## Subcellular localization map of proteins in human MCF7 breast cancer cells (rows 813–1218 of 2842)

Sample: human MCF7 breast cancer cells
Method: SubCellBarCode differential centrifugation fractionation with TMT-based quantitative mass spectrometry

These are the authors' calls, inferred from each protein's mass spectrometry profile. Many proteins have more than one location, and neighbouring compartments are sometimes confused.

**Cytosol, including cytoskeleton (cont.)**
SCYL1 (N-terminal kinase-like protein) [Q96KG9]; SDCCAG8 (Serologically defined colon cancer antigen 8) [Q86SQ7]; SEC16A (Protein transport protein Sec16A) [O15027]; SEC23IP (SEC23-interacting protein) [Q9Y6Y8]; SEC24D (Protein transport protein Sec24D) [O94855]; SERPINB8 (Serpin B8) [P50452]; SESN1 (Sestrin-1) [Q9Y6P5]; SETD7 (Histone-lysine N-methyltransferase SETD7) [Q8WTS6]: annotated in UniProt as nucleus and chromosome; SGTA (Small glutamine-rich tetratricopeptide repeat-containing protein alpha) [O43765]; SH3BP1 (SH3 domain-binding protein 1) [Q9Y3L3]; SH3D19 (SH3 domain-containing protein 19) [Q5HYK7]; SH3GLB2 (Endophilin-B2) [Q9NR46]; SHQ1 (Protein SHQ1 homolog) [Q6PI26]; SMAP2 (Stromal membrane-associated protein 2) [Q8WU79]; SMYD5 (Protein-lysine N-trimethyltransferase SMYD5) [Q6GMV2]; SNAP29 (Synaptosomal-associated protein 29) [O95721]; SNUPN (Snurportin-1) [O95149]; SNX1 (Sorting nexin-1) [Q13596]: annotated in UniProt as endosome membrane and Golgi.
SNX2 (Sorting nexin-2) [O60749]: annotated in UniProt as early endosome membrane and cell projection; SNX27 (Sorting nexin-27) [Q96L92]; SNX3 (Sorting nexin-3) [O60493]; SNX5 (Sorting nexin-5) [Q9Y5X3]; SNX6 (Sorting nexin-6) [Q9UNH7]; SOS1 (Son of sevenless homolog 1) [Q07889]; SRP68 (Signal recognition particle subunit SRP68) [Q9UHB9]; SRP72 (Signal recognition particle subunit SRP72) [O76094]; SRR (Serine racemase) [Q9GZT4]; SSNA1 (Microtubule nucleation factor SSNA1) [O43805]; ST13 (Hsc70-interacting protein) [P50502]; STAMBP (STAM-binding protein) [O95630]; STARD5 (StAR-related lipid transfer protein 5) [Q9NSY2]; STAT1 (Signal transducer and activator of transcription 1-alpha/beta) [P42224]; STAT3 (Signal transducer and activator of transcription 3) [P40763]; STK3 (Serine/threonine-protein kinase 3) [Q13188]; STK39 (STE20/SPS1-related proline-alanine-rich protein kinase) [Q9UEW8]; STMN2 (Stathmin-2) [Q93045].
STRN (Striatin) [O43815]; STRN4 (Striatin-4) [Q9NRL3]; SYAP1 (Synapse-associated protein 1) [Q96A49]; SYK (Tyrosine-protein kinase SYK) [P43405]; TAGLN (Transgelin) [Q01995]; TAGLN2 (Transgelin-2) [P37802]; TANGO6 (Transport and Golgi organization protein 6 homolog) [Q9C0B7]: annotated in UniProt as membrane; TARBP1 (tRNA (guanosine(18)-2'-O)-methyltransferase TARBP1) [Q13395]; TAX1BP1 (Tax1-binding protein 1) [Q86VP1]; TBC1D16 (TBC1 domain family member 16) [Q8TBP0]; TBC1D17 (TBC1 domain family member 17) [Q9HA65]; TBC1D2B (TBC1 domain family member 2B) [Q9UPU7]: annotated in UniProt as early endosome; TBC1D5 (TBC1 domain family member 5) [Q92609]; TBC1D7 (TBC1 domain family member 7) [Q9P0N9]; TBCB (Tubulin-folding cofactor B) [Q99426]; TBCD (Tubulin-specific chaperone D) [Q9BTW9]; TCP1 (T-complex protein 1 subunit alpha) [P17987]; TELO2 (Telomere length regulation protein TEL2 homolog) [Q9Y4R8].
TES (Testin) [Q9UGI8]; TGM2 (Protein-glutamine gamma-glutamyltransferase 2) [P21980]; TICAM1 (TIR domain-containing adapter molecule 1) [Q8IUC6]; TJAP1 (Tight junction-associated protein 1) [Q5JTD0]: annotated in UniProt as Golgi and cell junction; TLN1 (Talin-1) [Q9Y490]; TMEM102 (Transmembrane protein 102) [Q8N9M5]: annotated in UniProt as cell membrane; TNIP1 (TNFAIP3-interacting protein 1) [Q15025]; TOLLIP (Toll-interacting protein) [Q9H0E2]; TPD52 (Tumor protein D52) [P55327]; TPM1 (Tropomyosin alpha-1 chain) [P09493]; TPM3 (Tropomyosin alpha-3 chain) [P06753]; TPM4 (Tropomyosin alpha-4 chain) [P67936]; TRAPPC2L (Trafficking protein particle complex subunit 2-like protein) [Q9UL33]; TRAPPC3 (Trafficking protein particle complex subunit 3) [O43617]: annotated in UniProt as Golgi and endoplasmic reticulum; TRAPPC4 (Trafficking protein particle complex subunit 4) [Q9Y296]: annotated in UniProt as postsynaptic cell membrane and Golgi; TRIM44 (Tripartite motif-containing protein 44) [Q96DX7]; TRIM47 (E3 ubiquitin-protein ligase TRIM47) [Q96LD4]; TRIM65 (E3 ubiquitin-protein ligase TRIM65) [Q6PJ69].
TRIO (Triple functional domain protein) [O75962]; TRIP6 (Thyroid receptor-interacting protein 6) [Q15654]; TRMT12 (tRNA wybutosine-synthesizing protein 2 homolog) [Q53H54]; TSC2 (Tuberin) [P49815]; TSC22D2 (TSC22 domain family protein 2) [O75157]; TSG101 (Tumor susceptibility gene 101 protein) [Q99816]; TSNAX (Translin-associated protein X) [Q99598]; TTC12 (Tetratricopeptide repeat protein 12) [Q9H892]; TTC27 (Tetratricopeptide repeat protein 27) [Q6P3X3]; TTC9C (Tetratricopeptide repeat protein 9C) [Q8N5M4]; TTF2 (Transcription termination factor 2) [Q9UNY4]; TTI1 (TELO2-interacting protein 1 homolog) [O43156]; TTI2 (TELO2-interacting protein 2) [Q6NXR4]; TUBA1C (Tubulin alpha-1C chain) [Q9BQE3]; TUBA4A (Tubulin alpha-4A chain) [P68366]; TUBB4B (Tubulin beta-4B chain) [P68371]; TUBG1 (Tubulin gamma-1 chain) [P23258]; TUBGCP4 (Gamma-tubulin complex component 4) [Q9UGJ1].
TUBGCP5 (Gamma-tubulin complex component 5) [Q96RT8]; TUBGCP6 (Gamma-tubulin complex component 6) [Q96RT7]; TXLNA (Alpha-taxilin) [P40222]; TXLNG (Gamma-taxilin) [Q9NUQ3]; UBA1 (Ubiquitin-like modifier-activating enzyme 1) [P22314]; UBAP2 (Ubiquitin-associated protein 2) [Q5T6F2]; UBE2G1 (Ubiquitin-conjugating enzyme E2 G1) [P62253]; UBE2L3 (Ubiquitin-conjugating enzyme E2 L3) [P68036]; UBE2O ((E3-independent) E2 ubiquitin-conjugating enzyme) [Q9C0C9]; UBE2Q1 (Ubiquitin-conjugating enzyme E2 Q1) [Q7Z7E8]; UBE3A (Ubiquitin-protein ligase E3A) [Q05086]; UBFD1 (Ubiquitin domain-containing protein UBFD1) [O14562]; UBL7 (Ubiquitin-like protein 7) [Q96S82]; UBR4 (E3 ubiquitin-protein ligase UBR4) [Q5T4S7]; UCHL3 (Ubiquitin carboxyl-terminal hydrolase isozyme L3) [P15374]; UGDH (UDP-glucose 6-dehydrogenase) [O60701]; UGP2 (UTP--glucose-1-phosphate uridylyltransferase) [Q16851]; ULK3 (Serine/threonine-protein kinase ULK3) [Q6PHR2].
URGCP (Up-regulator of cell proliferation) [Q8TCY9]; UROD (Uroporphyrinogen decarboxylase) [P06132]; USP24 (Ubiquitin carboxyl-terminal hydrolase 24) [Q9UPU5]; USP32 (Ubiquitin carboxyl-terminal hydrolase 32) [Q8NFA0]: annotated in UniProt as Golgi; USP40 (Ubiquitin carboxyl-terminal hydrolase 40) [Q9NVE5]; USP47 (Ubiquitin carboxyl-terminal hydrolase 47) [Q96K76]; USP5 (Ubiquitin carboxyl-terminal hydrolase 5) [P45974]; VBP1 (Prefoldin subunit 3) [P61758]; VCPKMT (Protein N-lysine methyltransferase METTL21D) [Q9H867]; VHL (von Hippel-Lindau disease tumor suppressor) [P40337]; VIPAS39 (Spermatogenesis-defective protein 39 homolog) [Q9H9C1]; VPS11 (Vacuolar protein sorting-associated protein 11 homolog) [Q9H270]; VPS16 (Vacuolar protein sorting-associated protein 16 homolog) [Q9H269]; VPS18 (Vacuolar protein sorting-associated protein 18 homolog) [Q9P253]; VPS33A (Vacuolar protein sorting-associated protein 33A) [Q96AX1]; VPS37B (Vacuolar protein sorting-associated protein 37B) [Q9H9H4]: annotated in UniProt as late endosome membrane; VTA1 (Vacuolar protein sorting-associated protein VTA1 homolog) [Q9NP79]; WDFY3 (WD repeat and FYVE domain-containing protein 3) [Q8IZQ1].
WDR37 (WD repeat-containing protein 37) [Q9Y2I8]; WDR41 (WD repeat-containing protein 41) [Q9HAD4]; WDR6 (tRNA (34-2'-O)-methyltransferase regulator WDR6) [Q9NNW5]; WDR62 (WD repeat-containing protein 62) [O43379]; WIPI2 (WD repeat domain phosphoinositide-interacting protein 2) [Q9Y4P8]: annotated in UniProt as preautophagosomal structure membrane; WWC2 (Protein WWC2) [Q6AWC2]; YAP1 (Transcriptional coactivator YAP1) [P46937]; YTHDF3 (YTH domain-containing family protein 3) [Q7Z739]; ZFAND2B (AN1-type zinc finger protein 2B) [Q8WV99]: annotated in UniProt as endoplasmic reticulum; ZNF428 (Zinc finger protein 428) [Q96B54]; ZNHIT2 (Zinc finger HIT domain-containing protein 2) [Q9UHR6]; ZSWIM8 (Zinc finger SWIM domain-containing protein 8) [A7E2V4]; ZYG11B (Protein zyg-11 homolog B) [Q9C0D3]; ZZEF1 (Zinc finger ZZ-type and EF-hand domain-containing protein 1) [O43149].

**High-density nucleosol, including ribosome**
AGO1 (Protein argonaute-1) [Q9UL18]; AHDC1 (Transcription factor Gibbin) [Q5TGY3]; ALKBH2 (DNA oxidative demethylase ALKBH2) [Q6NS38]; ALYREF (THO complex subunit 4) [Q86V81]; ARID2 (AT-rich interactive domain-containing protein 2) [Q68CP9]; ASF1B (Histone chaperone ASF1B) [Q9NVP2]; ASXL1 (Polycomb group protein ASXL1) [Q8IXJ9]; ASXL2 (Putative Polycomb group protein ASXL2) [Q76L83]; ATR (Serine/threonine-protein kinase ATR) [Q13535]; ATXN7L2 (Ataxin-7-like protein 2) [Q5T6C5]; ATXN7L3 (Ataxin-7-like protein 3) [Q14CW9]; BAP1 (Ubiquitin carboxyl-terminal hydrolase BAP1) [Q92560]; BARD1 (BRCA1-associated RING domain protein 1) [Q99728]; BBS4 (BBSome complex member BBS4) [Q96RK4]; BBX (HMG box transcription factor BBX) [Q8WY36]; BCAS2 (Pre-mRNA-splicing factor SPF27) [O75934].
BCLAF1 (Bcl-2-associated transcription factor 1) [Q9NYF8]; BDP1 (Transcription factor TFIIIB component B'' homolog) [A6H8Y1]; BLM (RecQ-like DNA helicase BLM) [P54132]; BRCA1 (Breast cancer type 1 susceptibility protein) [P38398]; BRCA2 (Breast cancer type 2 susceptibility protein) [P51587]; BRD7 (Bromodomain-containing protein 7) [Q9NPI1]; BRMS1 (Breast cancer metastasis-suppressor 1) [Q9HCU9]; BRMS1L (Breast cancer metastasis-suppressor 1-like protein) [Q5PSV4]; BTBD2 (BTB/POZ domain-containing protein 2) [Q9BX70]; BYSL (Bystin) [Q13895]; C18orf21 (UPF0711 protein C18orf21) [Q32NC0]; C19orf53 (Leydig cell tumor 10 kDa protein homolog) [Q9UNZ5]; C8orf33 (UPF0488 protein C8orf33) [Q9H7E9]; CASC3 (Protein CASC3) [O15234]; CBX4 (E3 SUMO-protein ligase CBX4) [O00257]; CBX6 (Chromobox protein homolog 6) [O95503].
CBX8 (Chromobox protein homolog 8) [Q9HC52]; CCDC106 (Coiled-coil domain-containing protein 106) [Q9BWC9]; CCNC (Cyclin-C) [P24863]; CDC27 (Cell division cycle protein 27 homolog) [P30260]; CDC5L (Cell division cycle 5-like protein) [Q99459]; CDK13 (Cyclin-dependent kinase 13) [Q14004]; CELF1 (CUGBP Elav-like family member 1) [Q92879]; CHD3 (Chromodomain-helicase-DNA-binding protein 3) [Q12873]; CHD6 (Chromodomain-helicase-DNA-binding protein 6) [Q8TD26]; CHLSN (Protein cholesin) [Q9BRJ6]: annotated in UniProt as secreted; CIRBP (Cold-inducible RNA-binding protein) [Q14011]; CKAP2L (Cytoskeleton-associated protein 2-like) [Q8IYA6]; CMAS (N-acylneuraminate cytidylyltransferase) [Q8NFW8]; CTCF (Transcriptional repressor CTCF) [P49711]; CWF19L2 (CWF19-like protein 2) [Q2TBE0]; DCAF12 (DDB1- and CUL4-associated factor 12) [Q5T6F0].
DCP2 (m7GpppN-mRNA hydrolase) [Q8IU60]; DDX20 (Probable ATP-dependent RNA helicase DDX20) [Q9UHI6]; DDX23 (Probable ATP-dependent RNA helicase DDX23) [Q9BUQ8]; DDX5 (Probable ATP-dependent RNA helicase DDX5) [P17844]; DDX55 (ATP-dependent RNA helicase DDX55) [Q8NHQ9]; DGCR8 (Microprocessor complex subunit DGCR8) [Q8WYQ5]; DHX36 (ATP-dependent DNA/RNA helicase DHX36) [Q9H2U1]; DHX37 (Probable ATP-dependent RNA helicase DHX37) [Q8IY37]; DHX57 (Putative ATP-dependent RNA helicase DHX57) [Q6P158]; DICER1 (Endoribonuclease Dicer) [Q9UPY3]; DIMT1 (Dimethyladenosine transferase) [Q9UNQ2]; DMAP1 (DNA methyltransferase 1-associated protein 1) [Q9NPF5]; DNAJC9 (DnaJ homolog subfamily C member 9) [Q8WXX5]; DNTTIP1 (Deoxynucleotidyltransferase terminal-interacting protein 1) [Q9H147]; DROSHA (Ribonuclease 3) [Q9NRR4]; DUSP11 (RNA/RNP complex-1-interacting phosphatase) [O75319].
EED (Polycomb protein EED) [O75530]; EFTUD2 (116 kDa U5 small nuclear ribonucleoprotein component) [Q15029]; EIF2AK2 (Interferon-induced, double-stranded RNA-activated protein kinase) [P19525]; EME1 (Structure-specific endonuclease subunit EME1) [Q96AY2]; EP400 (E1A-binding protein p400) [Q96L91]; EPC1 (Enhancer of polycomb homolog 1) [Q9H2F5]; EPC2 (Enhancer of polycomb homolog 2) [Q52LR7]; ERCC6 (DNA excision repair protein ERCC-6) [Q03468]; ERH (Enhancer of rudimentary homolog) [P84090]; ERI1 (3'-5' exoribonuclease 1) [Q8IV48]; ESCO2 (N-acetyltransferase ESCO2) [Q56NI9]; EXOSC1 (Exosome complex component CSL4) [Q9Y3B2]; EXOSC10 (Exosome complex component 10) [Q01780]; EXOSC2 (Exosome complex component RRP4) [Q13868]; EXOSC3 (Exosome complex component RRP40) [Q9NQT5]; EXOSC4 (Exosome complex component RRP41) [Q9NPD3].
EXOSC5 (Exosome complex component RRP46) [Q9NQT4]; EXOSC6 (Exosome complex component MTR3) [Q5RKV6]; EXOSC7 (Exosome complex component RRP42) [Q15024]; EXOSC8 (Exosome complex component RRP43) [Q96B26]; EXOSC9 (Exosome complex component RRP45) [Q06265]; EZH1 (Histone-lysine N-methyltransferase EZH1) [Q92800]; EZH2 (Histone-lysine N-methyltransferase EZH2) [Q15910]; FAM120A (Constitutive coactivator of PPAR-gamma-like protein 1) [Q9NZB2]; FAM120C (Constitutive coactivator of PPAR-gamma-like protein 2) [Q9NX05]; FAM204A (Protein FAM204A) [Q9H8W3]; FAM32A (Protein FAM32A) [Q9Y421]; FAM98A (Protein FAM98A) [Q8NCA5]; FANCB (Fanconi anemia group B protein) [Q8NB91]; FANCL (E3 ubiquitin-protein ligase FANCL) [Q9NW38]; FBXO11 (F-box only protein 11) [Q86XK2]; FIZ1 (Flt3-interacting zinc finger protein 1) [Q96SL8].
FMR1 (Fragile X messenger ribonucleoprotein 1) [Q06787]; FTH1 (Ferritin heavy chain) [P02794]; FXR1 (RNA-binding protein FXR1) [P51114]; FXR2 (RNA-binding protein FXR2) [P51116]; G3BP2 (Ras GTPase-activating protein-binding protein 2) [Q9UN86]; GATAD1 (GATA zinc finger domain-containing protein 1) [Q8WUU5]; GEMIN2 (Gem-associated protein 2) [O14893]; GEMIN4 (Gem-associated protein 4) [P57678]; GEMIN6 (Gem-associated protein 6) [Q8WXD5]; GEMIN8 (Gem-associated protein 8) [Q9NWZ8]; GKAP1 (G kinase-anchoring protein 1) [Q5VSY0]: annotated in UniProt as Golgi; GON4L (GON-4-like protein) [Q3T8J9]; GRWD1 (Glutamate-rich WD repeat-containing protein 1) [Q9BQ67]; GTF3C1 (General transcription factor 3C polypeptide 1) [Q12789]; GTF3C2 (General transcription factor 3C polypeptide 2) [Q8WUA4]; GTF3C3 (General transcription factor 3C polypeptide 3) [Q9Y5Q9].
GTF3C4 (General transcription factor 3C polypeptide 4) [Q9UKN8]; GTF3C6 (General transcription factor 3C polypeptide 6) [Q969F1]; GZF1 (GDNF-inducible zinc finger protein 1) [Q9H116]; HELZ (Probable helicase with zinc finger domain) [P42694]; HELZ2 (3'-5' exoribonuclease HELZ2) [Q9BYK8]; HMGXB4 (HMG domain-containing protein 4) [Q9UGU5]; HNRNPA0 (Heterogeneous nuclear ribonucleoprotein A0) [Q13151]; HNRNPAB (Heterogeneous nuclear ribonucleoprotein A/B) [Q99729]; HNRNPD (Heterogeneous nuclear ribonucleoprotein D0) [Q14103]; HNRNPU (Heterogeneous nuclear ribonucleoprotein U) [Q00839]; HNRNPUL1 (Heterogeneous nuclear ribonucleoprotein U-like protein 1) [Q9BUJ2]; HP1BP3 (Heterochromatin protein 1-binding protein 3) [Q5SSJ5]; IBTK (Inhibitor of Bruton tyrosine kinase) [Q9P2D0]; IGF2BP1 (Insulin-like growth factor 2 mRNA-binding protein 1) [Q9NZI8]; IGF2BP2 (Insulin-like growth factor 2 mRNA-binding protein 2) [Q9Y6M1]; IGHMBP2 (DNA-binding protein SMUBP-2) [P38935].
ILF3 (Interleukin enhancer-binding factor 3) [Q12906]; ING1 (Inhibitor of growth protein 1) [Q9UK53]; ING2 (Inhibitor of growth protein 2) [Q9H160]; ING3 (Inhibitor of growth protein 3) [Q9NXR8]; INO80C (INO80 complex subunit C) [Q6PI98]; INO80E (INO80 complex subunit E) [Q8NBZ0]; INTS1 (Integrator complex subunit 1) [Q8N201]; INTS10 (Integrator complex subunit 10) [Q9NVR2]; INTS12 (Integrator complex subunit 12) [Q96CB8]; INTS2 (Integrator complex subunit 2) [Q9H0H0]; INTS4 (Integrator complex subunit 4) [Q96HW7]; INTS5 (Integrator complex subunit 5) [Q6P9B9]; INTS6 (Integrator complex subunit 6) [Q9UL03]; INTS7 (Integrator complex subunit 7) [Q9NVH2]; INTS8 (Integrator complex subunit 8) [Q75QN2]; JARID2 (Protein Jumonji) [Q92833].
KANSL1 (KAT8 regulatory NSL complex subunit 1) [Q7Z3B3]; KANSL2 (KAT8 regulatory NSL complex subunit 2) [Q9H9L4]; KANSL3 (KAT8 regulatory NSL complex subunit 3) [Q9P2N6]; KAT2A (Histone acetyltransferase KAT2A) [Q92830]; KAT5 (Histone acetyltransferase KAT5) [Q92993]; KDM2B (Lysine-specific demethylase 2B) [Q8NHM5]; KDM5A (Lysine-specific demethylase 5A) [P29375]; KDM6A (Lysine-specific demethylase 6A) [O15550]; KIAA1586 (E3 SUMO-protein ligase KIAA1586) [Q9HCI6]; KIF18A (Kinesin-like protein KIF18A) [Q8NI77]; KIF20B (Kinesin-like protein KIF20B) [Q96Q89]; KIN (DNA/RNA-binding protein KIN17) [O60870]; KMT2C (Histone-lysine N-methyltransferase 2C) [Q8NEZ4]; LARP1 (La-related protein 1) [Q6PKG0]; LARP1B (La-related protein 1B) [Q659C4]; LARP4B (La-related protein 4B) [Q92615].
LIG3 (DNA ligase 3) [P49916]; LLPH (Protein LLP homolog) [Q9BRT6]; LSM11 (U7 snRNA-associated Sm-like protein LSm11) [P83369]; LSM14A (Protein LSM14 homolog A) [Q8ND56]; LSM14B (Protein LSM14 homolog B) [Q9BX40]; LSM4 (U6 snRNA-associated Sm-like protein LSm4) [Q9Y4Z0]; LSM6 (U6 snRNA-associated Sm-like protein LSm6) [P62312]; MAP7 (Ensconsin) [Q14244]; MAP9 (Microtubule-associated protein 9) [Q49MG5]; MBD4 (Methyl-CpG-binding domain protein 4) [O95243]; MBD6 (Methyl-CpG-binding domain protein 6) [Q96DN6]; MBTD1 (MBT domain-containing protein 1) [Q05BQ5]; MCRS1 (Microspherule protein 1) [Q96EZ8]; MED1 (Mediator of RNA polymerase II transcription subunit 1) [Q15648]; MED10 (Mediator of RNA polymerase II transcription subunit 10) [Q9BTT4]; MED12 (Mediator of RNA polymerase II transcription subunit 12) [Q93074].
MED13 (Mediator of RNA polymerase II transcription subunit 13) [Q9UHV7]; MED13L (Mediator of RNA polymerase II transcription subunit 13-like) [Q71F56]; MED14 (Mediator of RNA polymerase II transcription subunit 14) [O60244]; MED17 (Mediator of RNA polymerase II transcription subunit 17) [Q9NVC6]; MED19 (Mediator of RNA polymerase II transcription subunit 19) [A0JLT2]; MED22 (Mediator of RNA polymerase II transcription subunit 22) [Q15528]; MED23 (Mediator of RNA polymerase II transcription subunit 23) [Q9ULK4]; MED24 (Mediator of RNA polymerase II transcription subunit 24) [O75448]; MED31 (Mediator of RNA polymerase II transcription subunit 31) [Q9Y3C7]; MED7 (Mediator of RNA polymerase II transcription subunit 7) [O43513]; MED8 (Mediator of RNA polymerase II transcription subunit 8) [Q96G25]; METTL16 (RNA N(6)-adenosine-methyltransferase METTL16) [Q86W50]; MEX3A (RNA-binding protein MEX3A) [A1L020]; MIB1 (E3 ubiquitin-protein ligase MIB1) [Q86YT6]; MIOS (GATOR2 complex protein MIOS) [Q9NXC5]: annotated in UniProt as lysosome; MKRN1 (E3 ubiquitin-protein ligase makorin-1) [Q9UHC7].
MLLT6 (Protein AF-17) [P55198]; MORF4L2 (Mortality factor 4-like protein 2) [Q15014]; MOV10 (Helicase MOV-10) [Q9HCE1]; MPHOSPH6 (M-phase phosphoprotein 6) [Q99547]; MSI2 (RNA-binding protein Musashi homolog 2) [Q96DH6]; MSL1 (Male-specific lethal 1 homolog) [Q68DK7]; MSL2 (E3 ubiquitin-protein ligase MSL2) [Q9HCI7]; MSL3 (MSL complex subunit 3) [Q8N5Y2]; MUS81 (Structure-specific endonuclease subunit MUS81) [Q96NY9]; MUTYH (Adenine DNA glycosylase) [Q9UIF7]; MYNN (Myoneurin) [Q9NPC7]; NCBP1 (Nuclear cap-binding protein subunit 1) [Q09161]; NCBP2 (Nuclear cap-binding protein subunit 2) [P52298]; NCL (Nucleolin) [P19338]; NFRKB (Nuclear factor related to kappa-B-binding protein) [Q6P4R8]; NFX1 (Transcriptional repressor NF-X1) [Q12986].
NMNAT1 (Nicotinamide/nicotinic acid mononucleotide adenylyltransferase 1) [Q9HAN9]; NOP16 (Nucleolar protein 16) [Q9Y3C1]; NOP9 (Nucleolar protein 9) [Q86U38]; NPM1 (Nucleophosmin) [P06748]; NPM3 (Nucleoplasmin-3) [O75607]; NSUN2 (RNA cytosine C(5)-methyltransferase NSUN2) [Q08J23]; NSUN5 (28S rRNA (cytosine-C(5))-methyltransferase) [Q96P11]; NUFIP1 (FMR1-interacting protein NUFIP1) [Q9UHK0]; NUSAP1 (Nucleolar and spindle-associated protein 1) [Q9BXS6]; PABPC1 (Polyadenylate-binding protein 1) [P11940]; PABPC4 (Polyadenylate-binding protein 4) [Q13310]; PALB2 (Partner and localizer of BRCA2) [Q86YC2]; PARP2 (Poly [ADP-ribose] polymerase 2) [Q9UGN5]; PATZ1 (POZ-, AT hook-, and zinc finger-containing protein 1) [Q9HBE1]; PCGF2 (Polycomb group RING finger protein 2) [P35227]; PCM1 (Pericentriolar material 1 protein) [Q15154].
PELP1 (Proline-, glutamic acid- and leucine-rich protein 1) [Q8IZL8]; PES1 (Pescadillo homolog) [O00541]; PHC1 (Polyhomeotic-like protein 1) [P78364]; PHC2 (Polyhomeotic-like protein 2) [Q8IXK0]; PHC3 (Polyhomeotic-like protein 3) [Q8NDX5]; PHF10 (PHD finger protein 10) [Q8WUB8]; PHF12 (PHD finger protein 12) [Q96QT6]; PHF20 (PHD finger protein 20) [Q9BVI0]; PHF6 (PHD finger protein 6) [Q8IWS0]; PHRF1 (PHD and RING finger domain-containing protein 1) [Q9P1Y6]; PLRG1 (Pleiotropic regulator 1) [O43660]; POLDIP3 (Polymerase delta-interacting protein 3) [Q9BY77]; POLR1E (DNA-directed RNA polymerase I subunit RPA49) [Q9GZS1]; POLR2E (DNA-directed RNA polymerases I, II, and III subunit RPABC1) [P19388]; POLR2L (DNA-directed RNA polymerases I, II, and III subunit RPABC5) [P62875]; POLR3A (DNA-directed RNA polymerase III subunit RPC1) [O14802].
POLR3B (DNA-directed RNA polymerase III subunit RPC2) [Q9NW08]; POLR3D (DNA-directed RNA polymerase III subunit RPC4) [P05423]; POLR3F (DNA-directed RNA polymerase III subunit RPC6) [Q9H1D9]; POLR3H (DNA-directed RNA polymerase III subunit RPC8) [Q9Y535]; POP1 (Ribonucleases P/MRP protein subunit POP1) [Q99575]; POP4 (Ribonuclease P protein subunit p29) [O95707]; PPIH (Peptidyl-prolyl cis-trans isomerase H) [O43447]; PRDM10 (PR domain zinc finger protein 10) [Q9NQV6]; PRKDC (DNA-dependent protein kinase catalytic subunit) [P78527]; PRKRA (Interferon-inducible double-stranded RNA-dependent protein kinase activator A) [O75569]; PRPF19 (Pre-mRNA-processing factor 19) [Q9UMS4]; PRPF3 (U4/U6 small nuclear ribonucleoprotein Prp3) [O43395]; PRPF31 (U4/U6 small nuclear ribonucleoprotein Prp31) [Q8WWY3]; PRPF4 (U4/U6 small nuclear ribonucleoprotein Prp4) [O43172]; PRPF6 (Pre-mRNA-processing factor 6) [O94906]; PRPF8 (Pre-mRNA-processing-splicing factor 8) [Q6P2Q9].
PRR3 (Proline-rich protein 3) [P79522]; PRRC2A (Protein PRRC2A) [P48634]; PRRC2C (Protein PRRC2C) [Q9Y520]; PUM2 (Pumilio homolog 2) [Q8TB72]; PURA (Transcriptional activator protein Pur-alpha) [Q00577]; PURB (Transcriptional regulator protein Pur-beta) [Q96QR8]; RBM42 (RNA-binding protein 42) [Q9BTD8]; RBM47 (RNA-binding protein 47) [A0AV96]; RBM5 (RNA-binding protein 5) [P52756]; RBM7 (RNA-binding protein 7) [Q9Y580].